Library-matched small molecules in solid-phase extracted dissolved organic matter from Algoa Bay coastal sea water, South Africa

Coastal sea water was collected in 2019 from Algoa Bay on the South African coast, and its dissolved organic matter was concentrated by solid-phase extraction on PPL, a styrene-divinylbenzene resin. The extracts were analysed by untargeted liquid chromatography with tandem mass spectrometry. Compounds were named by matching fragment spectra against reference libraries. Such extracts capture both naturally produced marine molecules and human-derived compounds that reach coastal water through wastewater and runoff.

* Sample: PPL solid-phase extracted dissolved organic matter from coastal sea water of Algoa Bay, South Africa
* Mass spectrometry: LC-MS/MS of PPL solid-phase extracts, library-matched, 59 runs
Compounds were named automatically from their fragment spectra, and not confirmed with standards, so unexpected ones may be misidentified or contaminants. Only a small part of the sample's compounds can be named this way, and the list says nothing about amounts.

| Metabolite | Runs identified in |
| --- | --- |
| Loliolide | 47/59 |
| Imazapyr | 18/59 |
| Dihydroactinidiolide | 16/59 |
| Dexpanthenol | 13/59 |
| 10,11-Dihydro-10,11-dihydroxycarbamazepine | 12/59 |
| CAR 2:0 | 11/59 |
| Coelenteramide | 9/59 |
| Domoic acid | 9/59 |
| Sulpiride | 8/59 |
| Efavirenz | 7/59 |
| 4-Acetamidoantipyrine | 6/59 |
| Gabapentin | 6/59 |
| Kynurenine | 5/59 |
| Lumichrome | 5/59 |
| Threohydrobupropion | 5/59 |
| Oxazepam | 4/59 |
| Proguanil | 4/59 |

The list mixes natural marine products with human-derived chemicals. Loliolide and dihydroactinidiolide are carotenoid breakdown products common in algae-rich waters, and domoic acid is a toxin made by some diatoms. Many other matches are pharmaceuticals, their metabolites or agrochemicals typical of wastewater-influenced coasts, such as a carbamazepine diol, efavirenz, sulpiride, gabapentin, oxazepam and imazapyr; all names are tentative library matches.